# Proteins co-purifying with V5-tagged STING versus an EGFP control in Drosophila S2 cells

Drosophila S2 cells were transfected with V5-tagged STING or with EGFP as a negative control, and proteins were pulled down with anti-V5 beads. In flies, STING is an innate immune adaptor in the endoplasmic reticulum membrane that, once activated, drives cleavage of the NF-κB-like factor Relish through FADD and the caspase-8 homolog DREDD. In this comparison STING was overexpressed without an activating stimulus.

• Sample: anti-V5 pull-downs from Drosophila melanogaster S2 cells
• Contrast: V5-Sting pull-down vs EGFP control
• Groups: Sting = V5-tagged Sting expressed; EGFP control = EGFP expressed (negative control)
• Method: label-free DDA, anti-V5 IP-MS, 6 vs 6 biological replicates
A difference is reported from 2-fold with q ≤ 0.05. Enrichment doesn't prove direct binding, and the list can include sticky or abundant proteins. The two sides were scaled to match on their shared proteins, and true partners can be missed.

Of 1471 proteins tested, 14 were enriched.

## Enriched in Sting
• Sting (Stimulator of interferon genes protein homolog)	160×, 6/6 agree
• GCS2alpha (submitted name: BcDNA.GH04962)	25×, 3/3 agree
• HBS1 (Protein HBS1)	23×, 3/3 agree
• PpV (Serine/threonine-protein phosphatase 6 catalytic subunit)	14×, 6/6 agree
• Dmel\CG8237 (submitted name: LD27256p)	8.9×, 6/6 agree
• GCS2beta (Glucosidase 2 subunit beta)	7.3×, 6/6 agree
• NTPase (submitted name: FI18627p1)	5.5×, 6/6 agree
• vir-1 (submitted name: FI07211p)	5.5×, 6/6 agree
• hyd (submitted name: Hyperplastic discs, isoform B)	5×, 6/6 agree
• Bruce (submitted name: BIR repeat containing ubiquitin-conjugating enzyme, isoform A)	4.7×, 6/6 agree
• C7LA94 (submitted name: FI05241p)	3.6×, 6/6 agree
• Rpn10 (26S proteasome non-ATPase regulatory subunit 4)	2.2×, 6/6 agree
• Hsc70-4 (submitted name: Heat shock protein cognate 4, isoform G)	2.1×, 6/6 agree

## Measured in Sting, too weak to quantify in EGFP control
• fmt (submitted name: SD02803p)	6/6 replicates

Besides the bait itself, the alpha and beta subunits of glucosidase II, an endoplasmic reticulum glycan-trimming enzyme, are strongly enriched, which fits STING's residence in the ER membrane. The control expresses no V5-tagged protein, so some enriched proteins, such as the chaperone Hsc70-4 and the proteasome subunit Rpn10, may bind any overexpressed membrane protein rather than STING specifically.